Zinc finger protein 3 homolog (ZFP3) in Homo sapiens [Q96NJ6]

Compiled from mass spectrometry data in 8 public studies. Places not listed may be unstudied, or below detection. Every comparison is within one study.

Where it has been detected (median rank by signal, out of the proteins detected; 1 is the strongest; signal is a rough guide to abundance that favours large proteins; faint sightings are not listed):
D283 Med cells | no. 4100 of 9600 (1 study)
induced pluripotent stem cells | no. 4600 of 7900 (1 study)
Merkel cell carcinoma xenograft tumor (Homo sapiens with Mus musculus) | no. 5900 of 11000 (1 study)

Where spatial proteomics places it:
nucleus | NCI-H1975 cells, NCI-H2009 cells, NCI-H727 cells, HEK293 cells

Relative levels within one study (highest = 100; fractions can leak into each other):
HCC1419 cells 100, BT-20 cells 54, HCC1143 cells 52, MCF7 cells 42, down to CAL-51 cells 28
MHH-CALL-3 cells 100, SEM cells 74, COG-LL-402h cells 70, Kasumi-2 cells 69, down to MOLT-4 cells 16

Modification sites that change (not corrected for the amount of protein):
S63 phosphorylation (Q96NJ6): 10% serum (10 min) vs untreated — human BT-474 cells — 2.1× higher (n=4)